# Proteome of Alteromonas macleodii MIT1002 grown on acetate (rows 1–335 of 1678)

Alteromonas macleodii MIT1002 is a copiotrophic marine gammaproteobacterium that grows quickly on pulses of dissolved organic carbon. It was grown in batch culture with acetate as the only carbon source, and whole-cell protein was analysed. Growth on a two-carbon substrate requires the glyoxylate shunt (isocitrate lyase and malate synthase) to avoid losing all carbon as CO2 in the TCA cycle.

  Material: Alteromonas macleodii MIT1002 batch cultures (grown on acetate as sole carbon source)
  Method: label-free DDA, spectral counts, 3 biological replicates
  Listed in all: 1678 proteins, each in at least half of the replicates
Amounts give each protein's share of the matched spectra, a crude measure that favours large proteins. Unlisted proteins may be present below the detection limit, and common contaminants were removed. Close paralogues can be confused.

1. VTP54201.1 (isocitrate lyase); 12000 ppm
2. VTP53855.1 (Outer membrane receptor proteins); 9600 ppm
3. VTP56110.1 (OOP family); 9200 ppm
4. VTP56730.1 (ATP synthase F1 subcomplex beta subunit); 8600 ppm
5. VTP55974.1 (DNA-directed RNA polymerase subunit beta); 8400 ppm
6. VTP55972.1 (DNA-directed RNA polymerase subunit beta'); 8400 ppm
7. VTP56734.1 (F-type H+-transporting ATPase subunit alpha); 8200 ppm
8. VTP54799.1 (glutamate synthase (NADPH) large subunit); 7400 ppm
9. VTP50746.1 (aconitase); 6800 ppm
10. VTP52974.1 (small subunit ribosomal protein S1); 6600 ppm
11. VTP52274.1 (isocitrate dehydrogenase); 6500 ppm
12. VTP55495.1 (Carboxypeptidase regulatory-like domain-containing protein); 6400 ppm
13. VTP52502.1 (succinate dehydrogenase subunit A); 6200 ppm
14. VTP55572.1 (translation elongation factor 1A (EF-1A/EF-Tu)); 6100 ppm
15. VTP50372.1 (LSU ribosomal protein L2P); 5800 ppm
16. VTP56376.1 (chaperonin GroEL); 5800 ppm
17. VTP51678.1 (translation elongation factor 2 (EF-2/EF-G)); 5400 ppm
18. VTP50752.1 (aconitase); 5300 ppm
19. VTP52506.1 (2-oxoglutarate dehydrogenase E1 component); 5300 ppm
20. VTP54539.1 (dihydrolipoamide dehydrogenase); 5000 ppm
21. VTP51127.1 (TonB-dependent Receptor Plug Domain); 4900 ppm
22. VTP55471.1 (Na+-transporting NADH:ubiquinone oxidoreductase subunit F); 4900 ppm
23. VTP55481.1 (Na+-transporting NADH:ubiquinone oxidoreductase subunit A); 4900 ppm
24. VTP54205.1 (malate synthase); 4900 ppm
25. VTP54887.1 (L-glutamine synthetase); 4800 ppm
26. VTP51002.1 (phosphoribosylformylglycinamidine synthase); 4600 ppm
27. VTP52386.1 (polyribonucleotide nucleotidyltransferase); 4500 ppm
28. VTP51204.1 (iron complex outermembrane recepter protein); 4500 ppm
29. VTP55489.1 (malate dehydrogenase (NAD)); 4200 ppm
30. VTP56595.1 (ketol-acid reductoisomerase); 4100 ppm
31. VTP55538.1 (acetyl-coenzyme A synthetase); 4000 ppm
32. VTP55980.1 (LSU ribosomal protein L1P); 3800 ppm
33. VTP55157.1 (aldehyde dehydrogenase); 3800 ppm
34. VTP55688.1 (LSU ribosomal protein L5P); 3700 ppm
35. VTP52944.1 (TonB-dependent Receptor Plug Domain); 3600 ppm
36. VTP53039.1 (acyl-CoA dehydrogenase); 3600 ppm
37. VTP51628.1 (iron complex outermembrane recepter protein); 3600 ppm
38. VTP51562.1 (molecular chaperone DnaK); 3500 ppm
39. VTP52496.1 (citrate synthase); 3500 ppm
40. VTP50830.1 (Outer membrane receptor proteins); 3500 ppm
41. VTP55662.1 (DNA-directed RNA polymerase subunit alpha); 3500 ppm
42. VTP50554.1 (3-hydroxyacyl-CoA dehydrogenase / enoyl-CoA hydratase / 3-hydroxybutyryl-CoA epimerase / enoyl-CoA isomerase); 3300 ppm
43. VTP56738.1 (ATP synthase F0 subcomplex B subunit); 3300 ppm
44. VTP52676.1 (glutamate dehydrogenase (NAD)); 3300 ppm
45. VTP51252.1 (3-hydroxyacyl-CoA dehydrogenase / enoyl-CoA hydratase / 3-hydroxybutyryl-CoA epimerase); 3300 ppm
46. VTP56450.1 (phosphoenolpyruvate carboxykinase (ATP)); 3100 ppm
47. VTP50979.1 (SSU ribosomal protein S2P); 3100 ppm
48. VTP55968.1 (SSU ribosomal protein S7P); 3100 ppm
49. VTP51134.1 (outer membrane transport energization protein ExbB); 3000 ppm
50. VTP54708.1 (aspartate kinase /homoserine dehydrogenase); 3000 ppm
51. VTP54482.1 (glycine dehydrogenase); 3000 ppm
52. VTP52508.1 (2-oxoglutarate dehydrogenase E2 component); 2900 ppm
53. VTP54227.1 (Tetratricopeptide repeat-containing protein); 2900 ppm
54. VTP53149.1 (iron complex outermembrane recepter protein); 2800 ppm
55. VTP54098.1 (inosine-5'-monophosphate dehydrogenase); 2800 ppm
56. VTP52510.1 (succinyl-CoA synthetase (ADP-forming) beta subunit); 2800 ppm
57. VTP53685.1 (Predicted Zn-dependent peptidase); 2700 ppm
58. VTP50486.1 (acetolactate synthase); 2700 ppm
59. VTP55776.1 (hypothetical protein MIT1002_03644); 2700 ppm
60. VTP55682.1 (LSU ribosomal protein L6P); 2600 ppm
61. VTP55958.1 (catecholate siderophore receptor); 2600 ppm
62. VTP54801.1 (glutamate synthase (NADPH) small subunit); 2600 ppm
63. VTP52628.1 (class I); 2600 ppm
64. VTP55668.1 (SSU ribosomal protein S13P); 2500 ppm
65. VTP50723.1 (Peptidase family M49); 2500 ppm
66. VTP53381.1 (glyceraldehyde 3-phosphate dehydrogenase); 2500 ppm
67. VTP58107.1 (RHS repeat-associated core domain-containing protein); 2500 ppm
68. VTP50375.1 (SSU ribosomal protein S3P); 2500 ppm
69. VTP51106.1 (alpha subunit); 2500 ppm
70. VTP51644.1 (LSU ribosomal protein L25P); 2500 ppm
71. VTP51138.1 (Tetratricopeptide repeat-containing protein); 2500 ppm
72. VTP55952.1 (ferric enterobactin receptor); 2500 ppm
73. VTP54571.1 (protein translocase subunit secA); 2500 ppm
74. VTP50838.1 (transketolase); 2500 ppm
75. VTP52648.1 (alanine-glyoxylate aminotransferase apoenzyme); 2400 ppm
76. VTP55540.1 (hypothetical protein MIT1002_03517); 2400 ppm
77. VTP56340.1 (hemoglobin/transferrin/lactoferrin receptor protein); 2400 ppm
78. VTP55678.1 (SSU ribosomal protein S5P); 2400 ppm
79. VTP50927.1 (enolase); 2400 ppm
80. VTP51390.1 (catecholate siderophore receptor); 2400 ppm
81. VTP50646.1 (putative PEP-CTERM system TPR-repeat lipoprotein); 2400 ppm
82. VTP55690.1 (LSU ribosomal protein L24P); 2300 ppm
83. VTP52246.1 (phosphoenolpyruvate synthase); 2300 ppm
84. VTP55263.1 (sulfite reductase (NADPH) beta subunit); 2300 ppm
85. VTP51270.1 (Protein of unknown function (DUF3584)); 2300 ppm
86. VTP51133.1 (Protein of unknown function (DUF3450)); 2300 ppm
87. VTP54096.1 (GMP synthase (glutamine-hydrolyzing)); 2200 ppm
88. VTP53131.1 (aspartate aminotransferase); 2200 ppm
89. VTP50987.1 (Beta-barrel assembly machine subunit BamA); 2200 ppm
90. VTP56078.1 (protease FtsH subunit HflK); 2200 ppm
91. VTP55097.1 (Outer membrane receptor proteins); 2200 ppm
92. VTP55614.1 (GT2 family); 2200 ppm
93. VTP52070.1; 2200 ppm
94. VTP51902.1 (phenylalanyl-tRNA synthetase beta subunit); 2100 ppm
95. VTP50756.1 (methyl-accepting chemotaxis sensory transducer); 2100 ppm
96. VTP55664.1 (SSU ribosomal protein S4P); 2100 ppm
97. VTP52110.1 (peptidyl-dipeptidase A); 2100 ppm
98. VTP51165.1 (alcohol dehydrogenase (cytochrome c)); 2100 ppm
99. VTP55692.1 (LSU ribosomal protein L14P); 2000 ppm
100. VTP55978.1 (LSU ribosomal protein L10P); 2000 ppm
101. VTP56520.1 (FKBP-type peptidyl-prolyl cis-trans isomerase FkpA); 2000 ppm
102. VTP53598.1 (Uncharacterized membrane protein YqiK); 2000 ppm
103. VTP55996.1 (putative endopeptidase); 2000 ppm
104. VTP50368.1 (SSU ribosomal protein S10P); 2000 ppm
105. VTP54786.1 (iron complex outermembrane recepter protein); 2000 ppm
106. VTP55487.1 (Phosphoenolpyruvate carboxylase); 2000 ppm
107. VTP52504.1 (succinate dehydrogenase subunit B); 2000 ppm
108. VTP50386.1 (peptidyl-dipeptidase Dcp); 1900 ppm
109. VTP56732.1 (ATP synthase F1 subcomplex gamma subunit); 1900 ppm
110. VTP51102.1 (alanyl-tRNA synthetase); 1900 ppm
111. VTP54543.1 (pyruvate dehydrogenase E1 component); 1900 ppm
112. VTP55768.1 (iron complex outermembrane recepter protein); 1900 ppm
113. VTP50924.1 (3-isopropylmalate dehydrogenase); 1900 ppm
114. VTP50925.1 (2-isopropylmalate synthase); 1900 ppm
115. VTP52982.1 (DNA gyrase subunit A); 1900 ppm
116. VTP56132.1 (hemoglobin/transferrin/lactoferrin receptor protein); 1900 ppm
117. VTP55674.1 (LSU ribosomal protein L15P); 1800 ppm
118. VTP56580.1 (hypothetical protein MIT1002_04037); 1800 ppm
119. VTP51582.1 (carbamoyl-phosphate synthase large subunit); 1800 ppm
120. VTP51853.1 (capsular exopolysaccharide family); 1800 ppm
121. VTP56764.1 (protein translocase subunit yidC); 1800 ppm
122. VTP56619.1 (hypothetical protein MIT1002_04057); 1800 ppm
123. VTP54066.1 (peptidyl-prolyl cis-trans isomerase D); 1800 ppm
124. VTP55191.1 (Serine protease); 1800 ppm
125. VTP54523.1 (D-3-phosphoglycerate dehydrogenase); 1800 ppm
126. VTP52670.1 (Protein of unknown function (DUF1329)); 1800 ppm
127. VTP55205.1 (catalase-peroxidase); 1800 ppm
128. VTP54643.1 (small conductance mechanosensitive channel); 1800 ppm
129. VTP55477.1 (Na+-transporting NADH:ubiquinone oxidoreductase subunit C); 1800 ppm
130. VTP56316.1 (arginine decarboxylase); 1800 ppm
131. VTP50649.1 (outer membrane protein); 1700 ppm
132. VTP53069.1 (cysteine synthase); 1700 ppm
133. VTP50376.1 (LSU ribosomal protein L16P); 1700 ppm
134. VTP56076.1 (protease FtsH subunit HflC); 1700 ppm
135. VTP50439.1 (penicillin-binding protein 1A); 1700 ppm
136. VTP54285.1 (PEP-CTERM locus subfamily); 1700 ppm
137. VTP50091.1 (uroporphyrin-3 C-methyltransferase); 1700 ppm
138. VTP51232.1 (M28 family); 1700 ppm
139. VTP50160.1 (6-bisphosphatase); 1700 ppm
140. VTP50560.1 (LSU ribosomal protein L27P); 1700 ppm
141. VTP54078.1 (trigger factor); 1700 ppm
142. VTP54696.1 (transaldolase); 1700 ppm
143. VTP54040.1 (Isoleucyl-tRNA synthetase); 1600 ppm
144. VTP50003.1 (glycyl-tRNA synthetase beta chain); 1600 ppm
145. VTP52266.1 (Adenylosuccinate lyase); 1600 ppm
146. VTP56138.1 (LSU ribosomal protein L9P); 1600 ppm
147. VTP51650.1 (ribose-phosphate pyrophosphokinase); 1600 ppm
148. VTP50923.1 (3-isopropylmalate dehydratase); 1600 ppm
149. VTP55519.1 (cation/acetate symporter); 1600 ppm
150. VTP54883.1 (GTP-binding protein); 1600 ppm
151. VTP51950.1 (glucose-1-phosphate adenylyltransferase); 1600 ppm
152. VTP56728.1 (ATP synthase F1 subcomplex epsilon subunit); 1600 ppm
153. VTP50371.1 (LSU ribosomal protein L23P); 1600 ppm
154. VTP55966.1 (translation elongation factor 2 (EF-2/EF-G)); 1600 ppm
155. VTP50369.1 (LSU ribosomal protein L3P); 1600 ppm
156. VTP54197.1 (alkaline phosphatase); 1600 ppm
157. VTP53961.1 (serine hydroxymethyltransferase); 1600 ppm
158. VTP55982.1 (LSU ribosomal protein L11P); 1500 ppm
159. VTP56588.1 (dihydroxyacid dehydratase); 1500 ppm
160. VTP53169.1 (electron-transferring-flavoprotein dehydrogenase); 1500 ppm
161. VTP56480.1 (DUF945 family); 1500 ppm
162. VTP50553.1 (3-ketoacyl-CoA thiolase); 1500 ppm
163. VTP50790.1 (LSU ribosomal protein L13P); 1500 ppm
164. VTP51352.1 (peptidoglycan-associated lipoprotein); 1500 ppm
165. VTP52632.1 (GlyGly-CTERM domain-containing protein); 1500 ppm
166. VTP50161.1 (inorganic pyrophosphatase); 1500 ppm
167. VTP50374.1 (LSU ribosomal protein L22P); 1500 ppm
168. VTP55684.1 (SSU ribosomal protein S8P); 1500 ppm
169. VTP55393.1 (dipeptidyl-peptidase IV Serine peptidase. MEROPS family S09B); 1500 ppm
170. VTP52342.1 (membrane protease FtsH catalytic subunit); 1500 ppm
171. VTP51350.1 (TolB protein); 1500 ppm
172. VTP51370.1 (aspartate-semialdehyde dehydrogenase); 1500 ppm
173. VTP52668.1 (Protein of unknown function (DUF1302)); 1500 ppm
174. VTP56276.1 (NADH dehydrogenase); 1400 ppm
175. VTP51189.1 (zinc protease); 1400 ppm
176. VTP52512.1 (succinyl-CoA synthetase (ADP-forming) alpha subunit); 1400 ppm
177. VTP51141.1 (Outer membrane receptor proteins); 1400 ppm
178. VTP50616.1 (L-proline dehydrogenase /delta-1-pyrroline-5-carboxylate dehydrogenase); 1400 ppm
179. VTP55845.1 (malate dehydrogenase (oxaloacetate-decarboxylating)(NADP+)); 1400 ppm
180. VTP50373.1 (SSU ribosomal protein S19P); 1400 ppm
181. VTP50370.1 (LSU ribosomal protein L4P); 1400 ppm
182. VTP55177.1 (D-lactate dehydrogenase); 1400 ppm
183. VTP50980.1 (translation elongation factor Ts (EF-Ts)); 1400 ppm
184. VTP51849.1 (Putative beta-barrel porin 2); 1400 ppm
185. VTP50794.1 (ubiquinol-cytochrome c reductase cytochrome c1 subunit); 1400 ppm
186. VTP50420.1 (succinylglutamic semialdehyde dehydrogenase); 1400 ppm
187. VTP50791.1 (SSU ribosomal protein S9P); 1400 ppm
188. VTP54608.1 (SapC protein); 1400 ppm
189. VTP52546.1 (acyl-homoserine-lactone acylase); 1300 ppm
190. VTP55630.1 (Polysaccharide pyruvyl transferase); 1300 ppm
191. VTP56392.1 (acetyl-CoA carboxylase); 1300 ppm
192. VTP55976.1 (LSU ribosomal protein L12P); 1300 ppm
193. VTP51236.1 (sulfate adenylyltransferase subunit 1); 1300 ppm
194. VTP50952.1 (contains SLBB domain of the beta-grasp fold); 1300 ppm
195. VTP53319.1 (Long-chain acyl-CoA synthetase (AMP-forming)); 1300 ppm
196. VTP50841.1 (fructose-bisphosphate aldolase); 1300 ppm
197. VTP51251.1 (3-ketoacyl-CoA thiolase); 1300 ppm
198. VTP56142.1 (SSU ribosomal protein S6P); 1300 ppm
199. VTP51099.1 (endothelin-converting enzyme Metallo peptidase. MEROPS family M13); 1300 ppm
200. VTP50076.1 (outer-membrane receptor for ferric coprogen and ferric-rhodotorulic acid); 1300 ppm
201. VTP50225.1 (histidine kinase); 1300 ppm
202. VTP55780.1 (Formylglycine-generating enzyme); 1300 ppm
203. VTP55680.1 (LSU ribosomal protein L18P); 1300 ppm
204. VTP54161.1 (preprotein translocase subunit SecD); 1300 ppm
205. VTP53861.1 (Adenylate kinase); 1200 ppm
206. VTP50046.1 (Exopolysaccharide biosynthesis protein YbjH); 1200 ppm
207. VTP50792.1 (ubiquinol-cytochrome c reductase iron-sulfur subunit); 1200 ppm
208. VTP50895.1 (outer membrane receptor for ferrienterochelin and colicins); 1200 ppm
209. VTP55602.1 (hypothetical protein MIT1002_03555); 1200 ppm
210. VTP54541.1 (pyruvate dehydrogenase E2 component (dihydrolipoamide acetyltransferase)); 1200 ppm
211. VTP50363.1 (phosphoglycerate mutase); 1200 ppm
212. VTP51231.1 (asparagine synthase (glutamine-hydrolysing)); 1200 ppm
213. VTP56150.1 (methyl-accepting chemotaxis sensory transducer with Pas/Pac sensor); 1200 ppm
214. VTP52498.1 (succinate dehydrogenase subunit C); 1200 ppm
215. VTP50867.1 (leukotriene A-4 hydrolase/aminopeptidase); 1200 ppm
216. VTP50500.1 (transcription termination factor Rho); 1200 ppm
217. VTP50090.1 (HemY protein); 1200 ppm
218. VTP56500.1 (Outer membrane protein beta-barrel domain-containing protein); 1200 ppm
219. VTP51900.1 (alpha subunit); 1200 ppm
220. VTP50559.1 (LSU ribosomal protein L21P); 1200 ppm
221. VTP54915.1 (aminopeptidase A. Metallo peptidase. MEROPS family M17); 1200 ppm
222. VTP50128.1 (Acyl-CoA hydrolase); 1200 ppm
223. VTP50339.1 (Outer membrane receptor proteins); 1200 ppm
224. VTP50645.1 (ATP-dependent RNA helicase CsdA); 1200 ppm
225. VTP56324.1 (NAD(P) transhydrogenase subunit alpha); 1200 ppm
226. VTP52080.1 (LSU ribosomal protein L32P); 1200 ppm
227. VTP54525.1 (Putative salt-induced outer membrane protein YdiY); 1100 ppm
228. VTP52542.1 (Pla-1/cef family); 1100 ppm
229. VTP55265.1 (sulfite reductase (NADPH) alpha subunit); 1100 ppm
230. VTP50453.1 (argininosuccinate synthase); 1100 ppm
231. VTP54639.1 (hypothetical protein MIT1002_03051); 1100 ppm
232. VTP52980.1 (phosphoserine aminotransferase apoenzyme); 1100 ppm
233. VTP56286.1 (long-chain fatty acid transport protein); 1100 ppm
234. VTP55660.1 (LSU ribosomal protein L17P); 1100 ppm
235. VTP50422.1 (acetylornithine aminotransferase apoenzyme); 1100 ppm
236. VTP51080.1 (chemotaxis family); 1100 ppm
237. VTP54698.1 (glucose-6-phosphate isomerase); 1100 ppm
238. VTP51244.1 (DUF885 familyt); 1100 ppm
239. VTP53951.1; 1100 ppm
240. VTP51161.1 (arginyl-tRNA synthetase); 1100 ppm
241. VTP50515.1 (Adenylosuccinate synthetase); 1100 ppm
242. VTP56320.1 (NAD(P) transhydrogenase subunit beta); 1100 ppm
243. VTP51092.1 (methyl-accepting chemotaxis sensory transducer with Cache sensor); 1100 ppm
244. VTP50710.1 (Methyl-accepting chemotaxis protein); 1100 ppm
245. VTP53984.1 (signal peptidase I Serine peptidase. MEROPS family S26A); 1100 ppm
246. VTP52216.1 (iron complex outermembrane recepter protein); 1100 ppm
247. VTP56140.1 (SSU ribosomal protein S18P); 1100 ppm
248. VTP52032.1 (DNA topoisomerase I); 1100 ppm
249. VTP52182.1 (peroxiredoxin (alkyl hydroperoxide reductase subunit C)); 1100 ppm
250. VTP51290.1 (SSU ribosomal protein S16P); 1100 ppm
251. VTP51296.1 (LSU ribosomal protein L19P); 1100 ppm
252. VTP51184.1 (class II); 1100 ppm
253. VTP56458.1 (general secretion pathway protein D); 1100 ppm
254. VTP50715.1 (SSU ribosomal protein S21P); 1100 ppm
255. VTP52872.1 (cytochrome c oxidase cbb3-type subunit 3); 1100 ppm
256. VTP54521.1 (ribose-5-phosphate isomerase); 1100 ppm
257. VTP53647.1 (3-oxoacyl-[acyl-carrier-protein] synthase I); 1000 ppm
258. VTP52326.1 (leucyl-tRNA synthetase); 1000 ppm
259. VTP54046.1 (SSU ribosomal protein S20P); 1000 ppm
260. VTP53159.1 (Multidrug efflux pump subunit AcrB); 1000 ppm
261. VTP56424.1 (phosphoribosylaminoimidazolecarboxamide formyltransferase / IMP cyclohydrolase); 1000 ppm
262. VTP55666.1 (SSU ribosomal protein S11P); 1000 ppm
263. VTP53572.1 (methionyl-tRNA synthetase); 1000 ppm
264. VTP50612.1 (TIGR03545 family protein); 1000 ppm
265. VTP52868.1 (cytochrome c oxidase cbb3-type subunit 2); 1000 ppm
266. VTP53117.1 (Dipeptidyl aminopeptidase/acylaminoacyl peptidase); 1000 ppm
267. VTP52158.1 (bacterial translation initiation factor 2 (bIF-2)); 1000 ppm
268. VTP52292.1 (signal peptide peptidase A. Serine peptidase. MEROPS family S49); 1000 ppm
269. VTP50711.1 (RNA polymerase); 1000 ppm
270. VTP53161.1 (MFP subunit); 1000 ppm
271. VTP56028.1 (N-carbamoylputrescine amidase); 990 ppm
272. VTP50761.1 (periplasmic chaperone for outer membrane proteins SurA); 990 ppm
273. VTP54112.1 (Putative negative regulator of RcsB-dependent stress response); 990 ppm
274. VTP55778.1 (hypothetical protein MIT1002_03645); 990 ppm
275. VTP54704.1 (L-threonine synthase); 990 ppm
276. VTP53407.1 (glucose-6-phosphate 1-dehydrogenase); 980 ppm
277. VTP50754.1 (aspartate kinase); 980 ppm
278. VTP55167.1 (methylmalonate-semialdehyde dehydrogenase [acylating]); 980 ppm
279. VTP53863.1 (molecular chaperone HtpG); 970 ppm
280. VTP52634.1 (2-oxoisovalerate dehydrogenase E1 component alpha subunit); 970 ppm
281. VTP55754.1 (oligopeptidase A Metallo peptidase. MEROPS family M03A); 970 ppm
282. VTP50928.1 (CTP synthase); 960 ppm
283. VTP50378.1 (SSU ribosomal protein S17P); 960 ppm
284. VTP50976.1; 960 ppm
285. VTP50520.1 (gamma-glutamyltranspeptidase / glutathione hydrolase); 960 ppm
286. VTP55606.1 (6-dehydratase); 950 ppm
287. VTP55686.1 (SSU ribosomal protein S14P); 950 ppm
288. VTP50613.1 (methyl-accepting chemotaxis sensory transducer with Cache sensor); 950 ppm
289. VTP51239.1 (sulfate adenylyltransferase subunit 2); 950 ppm
290. VTP52658.1 (C-terminal processing peptidase-1. Serine peptidase. MEROPS family S41A); 950 ppm
291. VTP50849.1 (polyphosphate kinase); 950 ppm
292. VTP56586.1 (L-threonine ammonia-lyase); 940 ppm
293. VTP53008.1 (Beta-barrel assembly machine subunit BamC); 940 ppm
294. VTP56584.1 (glycerol-3-phosphate acyltransferase); 940 ppm
295. VTP55269.1 (hypothetical protein MIT1002_03382); 930 ppm
296. VTP56298.1 (glutamine--fructose-6-phosphate transaminase); 920 ppm
297. VTP52862.1 (bacterioferritin); 910 ppm
298. VTP52348.1 (triosephosphate isomerase); 910 ppm
299. VTP54791.1 (2-methylcitrate dehydratase (trans-methylaconitate-forming)); 910 ppm
300. VTP51137.1 (outer membrane transport energization protein TonB); 910 ppm
301. VTP54289.1 (PEP-CTERM system associated); 910 ppm
302. VTP50011.1 (DNA polymerase I); 910 ppm
303. VTP55811.1 (3-hydroxy-3-methylglutaryl-coenzyme A reductase); 900 ppm
304. VTP56494.1 (Polyisoprenoid-binding protein YceI); 900 ppm
305. VTP51440.1 (3-deoxy-D-arabinoheptulosonate-7-phosphate synthase); 890 ppm
306. VTP50125.1 (membrane fusion protein); 890 ppm
307. VTP54125.1 (nucleoside diphosphate kinase); 890 ppm
308. VTP51964.1 (3-methylcrotonyl-CoA carboxylase beta subunit); 890 ppm
309. VTP50703.1 (L-alanine-DL-glutamate epimerase); 890 ppm
310. VTP50762.1 (LPS-assembly protein); 890 ppm
311. VTP55994.1 (Regulator of RNase E activity RraA); 880 ppm
312. VTP56530.1 (uncharacterized protein MIT1002_04012); 880 ppm
313. VTP56304.1 (glucosamine-1-phosphate N-acetyltransferase); 880 ppm
314. VTP55469.1 (thiamine biosynthesis lipoprotein); 880 ppm
315. VTP53725.1 (oligopeptidase B Serine peptidase. MEROPS family S09A); 870 ppm
316. VTP54281.1 (PEP-CTERM system associated/exopolysaccharide biosynthesis polyprenyl glycosylphosphotransferase); 860 ppm
317. VTP52156.1 (NusA antitermination factor); 860 ppm
318. VTP51712.1 (Dipeptidyl aminopeptidase/acylaminoacyl peptidase); 860 ppm
319. VTP54911.1 (valyl-tRNA synthetase); 860 ppm
320. VTP52168.1 (hypothetical protein MIT1002_01777); 850 ppm
321. VTP51966.1 (isovaleryl-CoA dehydrogenase); 850 ppm
322. VTP55020.1 (iron complex outermembrane recepter protein); 850 ppm
323. VTP52860.1 (bacterioferritin); 840 ppm
324. VTP50187.1 (TonB-dependent receptor); 840 ppm
325. VTP54110.1 (Beta-barrel assembly machine subunit BamB); 840 ppm
326. VTP51700.1 (starch phosphorylase); 830 ppm
327. VTP50820.1 (peptidase Do Serine peptidase. MEROPS family S01B); 830 ppm
328. VTP50004.1 (glycyl-tRNA synthetase alpha chain); 830 ppm
329. VTP54086.1 (prolyl-tRNA synthetase); 830 ppm
330. VTP50622.1 (SH3 domain protein); 820 ppm
331. VTP50507.1 (starvation-inducible DNA-binding protein); 820 ppm
332. VTP55654.1 (mannose-6-phosphate isomerase); 820 ppm
333. VTP52252.1 (beta subunit); 820 ppm
334. VTP50452.1 (argininosuccinate lyase); 810 ppm
335. VTP52962.1 (L-alanine dehydrogenase); 810 ppm

Isocitrate lyase is the most abundant protein, and malate synthase, acetyl-CoA synthetase and TCA-cycle enzymes such as aconitase, isocitrate dehydrogenase and succinate dehydrogenase rank high. This matches acetate activation and the glyoxylate shunt. Many TonB-dependent outer membrane receptors are also abundant, typical of this genus.